GLYMA_20G167600 (40S ribosomal protein S18), Glycine max

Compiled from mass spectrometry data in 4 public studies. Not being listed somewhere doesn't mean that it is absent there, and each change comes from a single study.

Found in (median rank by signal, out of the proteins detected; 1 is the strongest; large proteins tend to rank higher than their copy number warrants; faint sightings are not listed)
- root  no. 73 of 5500 (1 study)
- tofu  no. 190 of 1300 (1 study)
- leaf  no. 490 of 7200 (1 study)
- radicle  no. 420 of 3100 (1 study)
- miso (microbial community with Glycine max)  no. 270 of 1200 (1 study)
- tempeh (microbial community with Glycine max)  no. 360 of 1100 (1 study)